== Trim14, Tripartite motif-containing protein 14 in Mus musculus ==

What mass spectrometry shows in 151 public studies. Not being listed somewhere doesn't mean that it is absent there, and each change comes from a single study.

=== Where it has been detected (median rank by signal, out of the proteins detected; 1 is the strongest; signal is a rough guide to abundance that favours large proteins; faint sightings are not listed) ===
• Hepa 1-6 cells [rank 340 of 7800 (1 study)]
• splenic red pulp macrophages [rank 1700 of 6400 (1 study)]
• preosteoclasts [rank 1600 of 5600 (1 study)]
• macrophages [rank 1700 of 5500 (2 studies, 1400 to 2100)]
• bone marrow-derived macrophages [rank 1800 of 5600 (10 studies, middle half 1500 to 2000)]
• γδT17 cells [rank 1900 of 6100 (1 study)]
• small intestine epithelium [rank 1600 of 4200 (2 studies, 1400 to 1800)]
• Hoxb8-derived macrophages [rank 1800 of 5100 (2 studies, 1200 to 2300)]
• gonadal white adipocytes [rank 2300 of 7600 (1 study)]
• intestinal epithelial cells [rank 2300 of 7300 (1 study)]
• visceral adipose tissue [rank 2600 of 8700 (1 study)]
• mast cells [rank 2300 of 6600 (1 study)]
• intestinal crypts [rank 1800 of 3800 (2 studies, 1600 to 2000)]
• RAW264.7 cells [rank 2100 of 4900 (3 studies, 1800 to 3100)]
• liver-recruited macrophages [rank 2200 of 4600 (1 study)]
• jejunum [rank 2700 of 6700 (2 studies, 1800 to 3600)]
• cultured microglia [rank 2700 of 7000 (1 study)]
• subcutaneous adipose tissue [rank 3100 of 8700 (1 study)]
• CD8+ T cells [rank 2800 of 6600 (5 studies, 900 to 4800)]
• ileum [rank 2800 of 6100 (1 study)]
• induced regulatory T cells [rank 2200 of 3800 (1 study)]
• colon epithelium (Mus musculus with Citrobacter rodentium) [rank 2800 of 6300 (1 study)]
• colon epithelial cells [rank 3100 of 7300 (2 studies, 3000 to 3100)]
• hepatocytes [rank 3100 of 7100 (2 studies, 2400 to 3800)]
• epididymal white adipose tissue [rank 3000 of 6700 (2 studies, 2200 to 3800)]
• spleen B cells [rank 2800 of 5900 (2 studies, 2600 to 3100)]
• colon (Mus musculus with Citrobacter rodentium) [rank 2600 of 4700 (1 study)]
• hepatoma cells [rank 3500 of 8600 (1 study)]
• activated B cells [rank 3300 of 7800 (2 studies, 2300 to 4300)]
• liver [rank 2800 of 5500 (52 studies, middle half 2300 to 3100)]
• B cells [rank 3100 of 6800 (2 studies)]
• hematopoietic progenitor cells [rank 3100 of 6600 (1 study)]
• liver sinusoidal endothelial cells [rank 3100 of 6500 (1 study)]
• J774A.1 cells [rank 3100 of 5900 (1 study)]
• peritoneal macrophages [rank 3300 of 6800 (1 study)]
• spinal cord macrophages [rank 3800 of 8400 (1 study)]
• microglia [rank 3400 of 6800 (4 studies, 1500 to 5500)]
• primary hepatocytes [rank 2900 of 4900 (2 studies, 2800 to 3000)]
• cytotoxic T cells [rank 3100 of 5800 (2 studies, 2200 to 4100)]
• proximal colon [rank 3200 of 5900 (1 study)]
• immortalized bone marrow-derived macrophages [rank 2900 of 4800 (4 studies, 2100 to 3800)]
• glomeruli [rank 4200 of 9700 (1 study)]
• peritoneal mast cells [rank 2900 of 4700 (1 study)]
• lung [rank 4300 of 9700 (1 study)]
• gonadal adipose tissue [rank 3500 of 6400 (1 study)]
• CD4+ T cells [rank 3600 of 6600 (6 studies, 3000 to 4700)]
• spleen [rank 4200 of 8500 (4 studies, 4000 to 5800)]
• distal colon [rank 3500 of 6000 (1 study)]
• intestine [rank 3700 of 6200 (2 studies, 2800 to 4500)]
• adipose tissue [rank 3800 of 6500 (1 study)]
• Th2 cells [rank 4000 of 7100 (1 study)]
• marginal zone B cells [rank 3400 of 4900 (1 study)]
• splenic marginal zone B cells [rank 3400 of 4900 (1 study)]
• peritoneal exudate cells [rank 3300 of 4700 (1 study)]
• blood progenitor cells [rank 4600 of 8300 (1 study)]
• large intestine [rank 4400 of 7300 (1 study)]
• subcutaneous white adipose tissue [rank 4000 of 6100 (3 studies, 3900 to 5200)]
• IMG microglial cells [rank 4900 of 8100 (1 study)]
• colon [rank 5300 of 8800 (3 studies, 3700 to 5500)]
• lymph node T cells [rank 4700 of 7000 (1 study)]
• brown adipose tissue [rank 5100 of 7900 (1 study)]
• T cells [rank 5100 of 7400 (1 study)]
• kidney glomerulus [rank 5700 of 8800 (1 study)]
• kidney [rank 6400 of 11000 (1 study)]
• brain [rank 6500 of 11000 (1 study)]

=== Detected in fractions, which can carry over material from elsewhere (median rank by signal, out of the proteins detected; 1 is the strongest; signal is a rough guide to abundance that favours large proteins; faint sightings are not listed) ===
• RAW264.7 cells, phagosomes [rank 330 of 2800 (1 study)]
• bone marrow-derived macrophages, phagosomes [rank 350 of 2100 (1 study)]
• induced regulatory T cells, cell surface [rank 640 of 2400 (1 study)]
• bone marrow, membranes [rank 2000 of 8500 (1 study)]

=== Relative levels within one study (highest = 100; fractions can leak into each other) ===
• cultured microglia 100, microglia 13, BV-2 cells 5
• liver 100, brain 49, kidney 47
• fractions of 4T1 cells: small extracellular vesicles 100, large extracellular vesicles 22, 2800 g pellet 13, motile vesicles 9, down to blebbisomes 4

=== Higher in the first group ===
• primary B cells from mouse lymph nodes, activated in culture; LPS + IL-4 stimulation vs naive: 2.3-fold (n=3)
• primary B cells from mouse lymph nodes, activated in culture; rapamycin vs no rapamycin, both with anti-IgM + anti-CD40 + IL-4: 3.3-fold (n=3)
• inflammatory monocytes isolated from bone marrow of mice; St8sia4 knockout vs wild type: 3.2-fold (n=4)
• mini-gut organoids grown from mouse Lgr5+ intestinal stem cells in Matrigel; differentiated enterocyte-like state (Wnt inhibition with IWP-2) vs crypt-like state (Wnt stimulation with CHIR99021): 2.1-fold (n=3)
• mini-gut organoids grown in Matrigel from mouse Lgr5+ intestinal stem cells; differentiated (Wnt inhibition, IWP-2) vs crypt-like (Wnt stimulation, CHIR99021): 2.1-fold (n=3)
• ultrapure mitochondria isolated from liver of adult male C57BL/6N mice on a high-fat diet vs ultrapure mitochondria isolated from liver of adult male C57BL/6N mice on a chow diet; high-fat diet vs chow diet, both vehicle-treated: 2.4-fold (n=3)
• liver of C57BL/6J mice; 4 weeks vs 1 week of age: 1.6-fold (n=10)
• livers of adult female mice after 24 h fasting; hepatocyte Tsc1 knockout vs wild type: 1.3-fold (n=4)
• cytoplasmic fraction of livers from 3-month-old C57BL/6 mice; p62 T352A knock-in vs p62 wild type, both with hepatocyte Atg7 knockout: 2.3-fold
• macrophages differentiated in culture from mouse Hoxb8 progenitors with M-CSF; poly(I:C) (10 µg/ml, 24 h) vs untrained: 1.9-fold (n=4)
• MutuDC dendritic cell line from mouse; CpG vs mock: 3.3-fold (n=3)
• primary hepatocytes isolated from liver of adult male C57BL/6NTac mice and 2D-cultured vs liver of adult male C57BL/6NTac mice; 24 h 2D culture of primary hepatocytes vs whole liver: quantified only in Cultured 24 h (n=8)
• phagosomes isolated from RAW264.7 mouse macrophages; IFN-γ activation vs resting: 1.9-fold (n=3)
• RAW264.7-Dox-Cas9 mouse macrophage cells with Cas9 induced by doxycycline; LPS vs untreated, in ROSA control knockout cells: 2.4-fold (n=3)
• back skin of adult mice; imiquimod with vehicle gel vs vehicle gel only: 1.6-fold (n=6)
• spleen of C57BL/6J mice; 4 weeks vs 1 week of age: 2.1-fold (n=10)

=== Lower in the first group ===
• primary B cells from mouse lymph nodes; activated vs naive: 3.4-fold (n=3)
• splenic CD23+ B cells from mice, purified and stimulated in vitro; TLR9 ligand added vs none, in wild-type B cells stimulated with anti-IgM and anti-CD40: 1.8-fold (n=4)
• splenic CD23+ B cells from mice, purified and stimulated in vitro; TLR9 ligand added vs none, in Rock1 knockout B cells stimulated with anti-IgM and anti-CD40: 1.6-fold (n=4)
• B cells purified from lymph nodes of adult C57BL/6 mice; anti-CD40 (40 h) vs naive: 2.4-fold (n=3)
• B cells purified from lymph nodes of adult C57BL/6 mice; anti-CD40 + IL-4 (40 h) vs naive: 1.8-fold (n=3)
• B cells purified from lymph nodes of adult C57BL/6 mice; anti-IgM (40 h) vs naive: 3.8-fold (n=3)
• B cells purified from lymph nodes of adult C57BL/6 mice; anti-IgM + anti-CD40 (40 h) vs naive: 3-fold (n=3); this study has 2 more such comparisons
• primary CD4+ T cells from mice transduced with a Foxk1 vector vs primary CD4+ T cells from mice transduced with an empty vector; FOXK1 overexpression vs empty vector, both activated with CD3/CD28 for 24 h: 1.6-fold (n=4)
• primary CD4+ T cells from mice transduced with an empty vector; CD3/CD28 activation for 24 h vs non-stimulated, empty vector: 1.6-fold (n=4)
• primary CD4+ T cells from mice transduced with an empty vector; CD3/CD28 activation for 48 h vs non-stimulated, empty vector: 2.1-fold (n=4)
• CD8+ T cells from wild-type mice; CD3/CD28 stimulation for 48 h vs not stimulated, Foxk1 knockout: 1.8-fold (n=4)
• EpCAM+ colonic epithelial cells sorted from distal colon of C57BL/6 mice; wild-type C. rodentium-attached cells (6 dpi) vs uninfected: 1.6-fold (n=3)
• EpCAM+ colonic epithelial cells sorted from distal colon of C57BL/6 mice; CRM12 C. rodentium-attached cells (6 dpi) vs uninfected: 1.5-fold (n=3)
• Hoxb8-immortalized myeloid progenitors from C57BL/6 mice differentiated into macrophages in culture; CCDC134 knockout vs control sgRen: 1.6-fold (n=4)
• immortalized adult-derived mouse microglial (IMG) cells; Kdm5b knockout pool vs wild type, both with LPS for 24 h: 1.8-fold (n=3)
• livers of 5-week-old HyD-LIR flox/flox mice; hepatocyte-specific HyD-LIR-Venus expression (Alb-Cre) vs HyD-LIR flox/flox control without Cre: 1.8-fold
• liver of mice; liver-specific Lonp1 knockout vs wild type: 1.9-fold (n=3)
• cytoplasmic fraction of livers from 3-month-old C57BL/6 mice; hepatocyte-specific Atg7 knockout vs control: 1.9-fold
• cultured primary mouse mast cells; IL-4 and IL-33 vs untreated: 1.8-fold (n=4)
• cultured primary mouse mast cells; IgE, IL-4 and IL-33 vs untreated: 1.8-fold (n=4)
• sciatic nerve of 12-week-old male mice; spared nerve injury vs sham surgery, 7 days after: 2-fold (n=6)
• in vitro polarised CD4+ T cells from spleen and lymph nodes of mice; pathogenic Th2 (TSLP + anti-GITR) vs classical Th2 polarisation, in HDAC1 knockout cells: 1.6-fold (n=4)

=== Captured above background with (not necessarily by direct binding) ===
• lysosome immunoprecipitates from liver of adult mice; LysoTag (L+) lysosome IP vs control (L-) IP: 42-fold (n=3)
• anti-HA lysosome immunoprecipitates from mouse Neuro-2a neuroblastoma cells; TMEM192-3xHA anti-HA LysoIP vs untagged background, cells without human APOE: 120-fold (n=3)
• anti-HA lysosome immunoprecipitates from mouse Neuro-2a neuroblastoma cells; TMEM192-3xHA anti-HA LysoIP vs untagged background, cells expressing human APOE3: 2400-fold (n=3)

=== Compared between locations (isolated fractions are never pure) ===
• extracellular vesicles from mouse 4T1 breast cancer cells; MoVes vs small EVs: 10-fold lower (n=3)
• extracellular vesicles from mouse 4T1 breast cancer cells; MoVes vs large EVs: 2.9-fold lower (n=3)
• Mus musculus nuclear extract; kidney vs liver, ZT4: quantified only in Liver ZT4 (n=3)
• hepatocytes sorted by CD73 and E-cadherin from mouse liver; lobule layer 8 vs lobule layer 1: 4-fold lower (n=5)
• Mus musculus; liver vs brain: 2-fold higher (n=2)
• Mus musculus nuclear extract; lung vs liver, ZT7: 9.6-fold lower (n=3)
• Mus musculus; mesangial cells vs endothelial cells: 3.7-fold higher (n=5)
• Mus musculus T-cell blasts; TIS vs parental cell lysate: 14-fold higher (n=3)